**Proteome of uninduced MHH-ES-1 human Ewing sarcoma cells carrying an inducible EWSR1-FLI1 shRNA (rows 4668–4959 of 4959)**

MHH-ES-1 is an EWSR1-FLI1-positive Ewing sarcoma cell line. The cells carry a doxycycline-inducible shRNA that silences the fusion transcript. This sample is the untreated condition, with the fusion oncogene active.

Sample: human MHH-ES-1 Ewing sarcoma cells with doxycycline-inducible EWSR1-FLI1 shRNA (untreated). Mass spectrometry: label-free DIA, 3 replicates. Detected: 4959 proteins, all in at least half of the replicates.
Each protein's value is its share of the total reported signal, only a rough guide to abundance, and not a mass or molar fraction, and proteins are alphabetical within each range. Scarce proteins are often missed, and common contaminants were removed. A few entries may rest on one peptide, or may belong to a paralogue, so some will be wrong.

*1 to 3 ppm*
ABL1 (Tyrosine-protein kinase ABL1); AFF4 (AF4/FMR2 family member 4); ALAS1 (5-aminolevulinate synthase, non-specific, mitochondrial); ANGEL2 (Protein angel homolog 2); ANGPTL4 (Angiopoietin-related protein 4); ARHGAP12 (Rho GTPase-activating protein 12); ARHGEF15 (Rho guanine nucleotide exchange factor 15); ATG13 (Autophagy-related protein 13); ATG7 (Ubiquitin-like modifier-activating enzyme ATG7); ATP2C2 (Calcium-transporting ATPase type 2C member 2); ATP6V0C (V-type proton ATPase 16 kDa proteolipid subunit c); ATXN3 (Ataxin-3); BAG4 (BAG family molecular chaperone regulator 4); BCKDK (Branched-chain alpha-ketoacid dehydrogenase kinase); BNIP2 (BCL2/adenovirus E1B 19 kDa protein-interacting protein 2); C10orf90 ((E2-independent) E3 ubiquitin-conjugating enzyme FATS).
C19orf53 (Leydig cell tumor 10 kDa protein homolog); C6orf47 (Uncharacterized protein C6orf47); CAMK1D (Calcium/calmodulin-dependent protein kinase type 1D); CCNL1 (Cyclin-L1); CDK3 (Cyclin-dependent kinase 3); CEBPG (CCAAT/enhancer-binding protein gamma); CKS1B (Cyclin-dependent kinases regulatory subunit 1); CRIP1 (Cysteine-rich protein 1); CYBRD1 (Plasma membrane ascorbate-dependent reductase CYBRD1); DCTD (Deoxycytidylate deaminase); DENND4C (DENN domain-containing protein 4C); DGCR8 (Microprocessor complex subunit DGCR8); DGKB (Diacylglycerol kinase beta); DKK1 (Dickkopf-related protein 1); DPAGT1 (UDP-N-acetylglucosamine--dolichyl-phosphate N-acetylglucosaminephosphotransferase); DTL (Denticleless protein homolog).
EHD3 (EH domain-containing protein 3); ELP6 (Elongator complex protein 6); ERCC4 (DNA repair endonuclease XPF); EZH1 (Histone-lysine N-methyltransferase EZH1); FAM118A (Protein FAM118A); FBXO28 (F-box only protein 28); FBXO44 (F-box only protein 44); FHL3 (Four and a half LIM domains protein 3); FLI1 (Friend leukemia integration 1 transcription factor); FNDC3B (Fibronectin type III domain-containing protein 3B); FRMD8 (FERM domain-containing protein 8); FZD1 (Frizzled-1); GABARAP (Gamma-aminobutyric acid receptor-associated protein); GABPB1 (GA-binding protein subunit beta-1); GAN (Gigaxonin); GARIN4 (Golgi-associated RAB2 interactor protein 4).
GINS3 (DNA replication complex GINS protein PSF3); GLMP (Glycosylated lysosomal membrane protein); GMIP (GEM-interacting protein); GREB1L (GREB1-like protein); GTF2A2 (Transcription initiation factor IIA subunit 2); HACD2 (Very-long-chain (3R)-3-hydroxyacyl-CoA dehydratase 2); HECTD4 (Probable E3 ubiquitin-protein ligase HECTD4); IBTK (Inhibitor of Bruton tyrosine kinase); IGFBP5 (Insulin-like growth factor-binding protein 5); IGSF3 (Immunoglobulin superfamily member 3); ITPR1 (Inositol 1,4,5-trisphosphate-gated calcium channel ITPR1); KCT2 (Keratinocyte-associated transmembrane protein 2); KCTD10 (BTB/POZ domain-containing adapter for CUL3-mediated RhoA degradation protein 3); KDELR2 (ER lumen protein-retaining receptor 2); KDM6A (Lysine-specific demethylase 6A); KHDC4 (KH homology domain-containing protein 4).
KIF18B (Kinesin-like protein KIF18B); KIFAP3 (Kinesin-associated protein 3); KLF16 (Krueppel-like factor 16); KLHDC4 (Kelch domain-containing protein 4); LARP6 (La-related protein 6); LEPROTL1 (Leptin receptor overlapping transcript-like 1); LGMN (Legumain); LIMD1 (LIM domain-containing protein 1); LIMD2 (LIM domain-containing protein 2); LIN7C (Protein lin-7 homolog C); LRCH1 (Leucine-rich repeat and calponin homology domain-containing protein 1); MAD2L1BP (MAD2L1-binding protein); MANBAL (Protein MANBAL); MAP1LC3A (Microtubule-associated protein 1 light chain 3 alpha); MAZ (Myc-associated zinc finger protein); MICOS10 (MICOS complex subunit MIC10).
MOB3A (MOB kinase activator 3A); MRPL33 (Large ribosomal subunit protein bL33m); MRS2 (Magnesium transporter MRS2 homolog, mitochondrial); MTFR1L (Mitochondrial fission regulator 1-like); MYO3A (Myosin-IIIa); NAA40 (N-alpha-acetyltransferase 40); NAB2 (NGFI-A-binding protein 2); NFYB (Nuclear transcription factor Y subunit beta); NKAPD1 (Uncharacterized protein NKAPD1); NOL8 (Nucleolar protein 8); NOS3 (Nitric oxide synthase 3); NRGN (Neurogranin); OMA1 (Metalloendopeptidase OMA1, mitochondrial); OTX2 (Homeobox protein OTX2); PALM (Paralemmin-1); PCCB (Propionyl-CoA carboxylase beta chain, mitochondrial).
PGS1 (CDP-diacylglycerol--glycerol-3-phosphate 3-phosphatidyltransferase, mitochondrial); PHC3 (Polyhomeotic-like protein 3); PIK3C2B (Phosphatidylinositol 4-phosphate 3-kinase C2 domain-containing subunit beta); PLXNA1 (Plexin-A1); PODXL (Podocalyxin); PPP1R2 (Protein phosphatase inhibitor 2); PPP2R5A (Serine/threonine-protein phosphatase 2A 56 kDa regulatory subunit alpha isoform); PSMB9 (Proteasome subunit beta type-9); PTX3 (Pentraxin-related protein PTX3); RAB3A (Ras-related protein Rab-3A); RANBP6 (Ran-binding protein 6); RETREG3 (Reticulophagy regulator 3); RETSAT (All-trans-retinol 13,14-reductase); RICTOR (Rapamycin-insensitive companion of mTOR); RILPL1 (RILP-like protein 1); RLF (Zinc finger protein Rlf).
RPAP1 (RNA polymerase II-associated protein 1); RRAGB (Ras-related GTP-binding protein B); RTL8C (Retrotransposon Gag-like protein 8C); SARM1 (NAD(+) hydrolase SARM1); SENP1 (Sentrin-specific protease 1); SIRT6 (NAD-dependent protein deacylase sirtuin-6); SLC24A2 (Sodium/potassium/calcium exchanger 2); SLC35B1 (Solute carrier family 35 member B1); SMAD1 (Mothers against decapentaplegic homolog 1); SNIP1 (Smad nuclear-interacting protein 1); SNX4 (Sorting nexin-4); SP2 (Transcription factor Sp2); SP3 (Transcription factor Sp3); STX18 (Syntaxin-18); SYNJ1 (Synaptojanin-1); SYT15 (Synaptotagmin-15).
TAF2 (Transcription initiation factor TFIID subunit 2); TARBP1 (tRNA (guanosine(18)-2'-O)-methyltransferase TARBP1); TARBP2 (RISC-loading complex subunit TARBP2); TATDN3 (Deoxyribonuclease TATDN3); TERF2 (Telomeric repeat-binding factor 2); THAP11 (THAP domain-containing protein 11); TIMM17A (Mitochondrial import inner membrane translocase subunit Tim17-A); TIMP1 (Metalloproteinase inhibitor 1); TLK1 (Serine/threonine-protein kinase tousled-like 1); TMEM123 (Porimin); TMEM201 (Transmembrane protein 201); TRMT5 (tRNA (guanine(37)-N(1))-methyltransferase); TSC1 (Hamartin); TSPAN3 (Tetraspanin-3); TTYH3 (Protein tweety homolog 3); TUT1 (Speckle targeted PIP5K1A-regulated poly(A) polymerase).
TXNDC15 (Thioredoxin domain-containing protein 15); UBR3 (E3 ubiquitin-protein ligase UBR3); USP1 (Ubiquitin carboxyl-terminal hydrolase 1); USP22 (Ubiquitin carboxyl-terminal hydrolase 22); USP33 (Ubiquitin carboxyl-terminal hydrolase 33); VEZF1 (Vascular endothelial zinc finger 1); VEZT (Vezatin); VPS37A (Vacuolar protein sorting-associated protein 37A); VTI1A (Vesicle transport through interaction with t-SNAREs homolog 1A); VWA5A (von Willebrand factor A domain-containing protein 5A); WASHC2C (WASH complex subunit 2C); WDR54 (WD repeat-containing protein 54); WDR81 (WD repeat-containing protein 81); WDR89 (WD repeat-containing protein 89); WNT5A (Protein Wnt-5a); YIPF6 (Protein YIPF6).
ZBTB8OS (Protein archease); ZNF217 (Zinc finger protein 217); ZNF24 (Zinc finger protein 24); ZNF346 (Zinc finger protein 346); ZNF384 (Zinc finger protein 384); ZNF516 (Zinc finger protein 516); ZNF579 (Zinc finger protein 579); ZNF592 (Zinc finger protein 592); ZNF710 (Zinc finger protein 710); ZNF800 (Zinc finger protein 800).

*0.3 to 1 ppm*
ANO10 (Anoctamin-10); AP5B1 (AP-5 complex subunit beta-1); ARHGAP32 (Rho GTPase-activating protein 32); ATL1 (Atlastin-1); B3GLCT (Beta-1,3-glucosyltransferase); B4GALT5 (Beta-1,4-galactosyltransferase 5); BACE2 (Beta-secretase 2); BMI1 (Polycomb complex protein BMI-1); C1orf198 (Uncharacterized protein C1orf198); CCS (Copper chaperone for superoxide dismutase); CD58 (Lymphocyte function-associated antigen 3); CHML (Rab proteins geranylgeranyltransferase component A 2).
CIC (Protein capicua homolog); CIZ1 (Cip1-interacting zinc finger protein); CLEC14A (C-type lectin domain family 14 member A); CLN3 (Battenin); COQ8B (Atypical kinase COQ8B, mitochondrial); CPA4 (Carboxypeptidase A4); CPNE2 (Copine-2); CSGALNACT2 (Chondroitin sulfate N-acetylgalactosaminyltransferase 2); CYTH1 (Cytohesin-1); DHRS7 (Dehydrogenase/reductase SDR family member 7); DMAC2L (ATP synthase subunit s, mitochondrial); DOLK (Dolichol kinase).
DPF3 (Zinc finger protein DPF3); DSC2 (Desmocollin-2); DUS1L (tRNA-dihydrouridine(16/17) synthase [NAD(P)(+)]-like); DYM (Dymeclin); EGFL7 (Epidermal growth factor-like protein 7); EIF1 (Eukaryotic translation initiation factor 1); FAHD2A (Oxaloacetate tautomerase FAHD2A, mitochondrial); FAM107B (Protein FAM107B); FAM210A (Protein FAM210A); FBXO6 (F-box only protein 6); FKBP14 (Peptidyl-prolyl cis-trans isomerase FKBP14); FLVCR1 (Choline/ethanolamine transporter FLVCR1).
GEMIN8 (Gem-associated protein 8); GLE1 (mRNA export factor GLE1); GPR180 (Integral membrane protein GPR180); HNRNPA1L2 (Heterogeneous nuclear ribonucleoprotein A1-like 2); HOXC11 (Homeobox protein Hox-C11); KCNA10 (Potassium voltage-gated channel subfamily A member 10); KRT19 (Keratin, type I cytoskeletal 19); LEPROT (Leptin receptor gene-related protein); MAST3 (Microtubule-associated serine/threonine-protein kinase 3); MAU2 (MAU2 chromatid cohesion factor homolog); MGAM2 (Probable maltase-glucoamylase 2); MIB1 (E3 ubiquitin-protein ligase MIB1).
MICU1 (Calcium uptake protein 1, mitochondrial); MIEF1 (Mitochondrial dynamics protein MIEF1); MIX23 (Protein MIX23); MTERF4 (Transcription termination factor 4, mitochondrial); MTFR2 (Mitochondrial fission regulator 2); MTG2 (Mitochondrial ribosome-associated GTPase 2); MYH7 (Myosin-7); NDRG1 (Protein NDRG1); NEPRO (Nucleolus and neural progenitor protein); NLRX1 (NLR family member X1); NTM (Neurotrimin); OTC (Ornithine transcarbamylase, mitochondrial).
PANK2 (Pantothenate kinase 2, mitochondrial); PAX3 (Paired box protein Pax-3); PAXX (Protein PAXX); PI4K2B (Phosphatidylinositol 4-kinase type 2-beta); PIAS2 (E3 SUMO-protein ligase PIAS2); PLEKHA1 (Pleckstrin homology domain-containing family A member 1); PLPPR3 (Phospholipid phosphatase-related protein type 3); PLSCR1 (Phospholipid scramblase 1); PMM1 (Phosphomannomutase 1); PNMA8A (Paraneoplastic antigen-like protein 8A); PODXL2 (Podocalyxin-like protein 2); POLR2K (DNA-directed RNA polymerases I, II, and III subunit RPABC4).
PRKAA2 (5'-AMP-activated protein kinase catalytic subunit alpha-2); PRKAB2 (5'-AMP-activated protein kinase subunit beta-2); PRKD3 (Serine/threonine-protein kinase D3); PSEN1 (Presenilin-1); RAD51AP1 (RAD51-associated protein 1); RAD9A (Cell cycle checkpoint control protein RAD9A); RBM23 (Probable RNA-binding protein 23); REPIN1 (DNA-binding protein REPIN1); RNF170 (E3 ubiquitin-protein ligase RNF170); RNF181 (E3 ubiquitin-protein ligase RNF181); RNPC3 (RNA-binding region-containing protein 3); RRM2B (Ribonucleoside-diphosphate reductase subunit M2 B).
RYBP (RING1 and YY1-binding protein); SEMA3A (Semaphorin-3A); SLC35F6 (Solute carrier family 35 member F6); SLC39A9 (Zinc transporter ZIP9); SMDT1 (Essential MCU regulator, mitochondrial); SMG5 (Nonsense-mediated mRNA decay factor SMG5); SPECC1 (Cytospin-B); SRSF8 (Serine/arginine-rich splicing factor 8); ST6GALNAC1 (Alpha-N-acetylgalactosaminide alpha-2,6-sialyltransferase 1); STARD9 (StAR-related lipid transfer protein 9); SUPT3H (Transcription initiation protein SPT3 homolog); TCEAL4 (Transcription elongation factor A protein-like 4).
TINF2 (TERF1-interacting nuclear factor 2); TLK2 (Serine/threonine-protein kinase tousled-like 2); TMEM223 (Transmembrane protein 223); TMEM50A (Transmembrane protein 50A); TSPAN6 (Tetraspanin-6); TXN2 (Thioredoxin, mitochondrial); TYROBP (TYRO protein tyrosine kinase-binding protein); USP30 (Ubiquitin carboxyl-terminal hydrolase 30); VANGL1 (Vang-like protein 1); WWP2 (NEDD4-like E3 ubiquitin-protein ligase WWP2); YBEY (Endoribonuclease YbeY); ZFP36L1 (mRNA decay activator protein ZFP36L1).

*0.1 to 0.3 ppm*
BBS4 (BBSome complex member BBS4); DAP (Death-associated protein 1); DHX32 (Putative pre-mRNA-splicing factor ATP-dependent RNA helicase DHX32); ETV6 (Transcription factor ETV6); FAAP100 (Fanconi anemia core complex-associated protein 100); FEZ2 (Fasciculation and elongation protein zeta-2); NSMAF (Protein FAN); PMS1 (PMS1 protein homolog 1); PRPF18 (Pre-mRNA-splicing factor 18); SLC9B2 (Sodium/hydrogen exchanger 9B2); SUMO3 (Small ubiquitin-related modifier 3); YAF2 (YY1-associated factor 2); ZNF618 (Zinc finger protein 618).

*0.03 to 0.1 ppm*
CLDN5 (Claudin-5).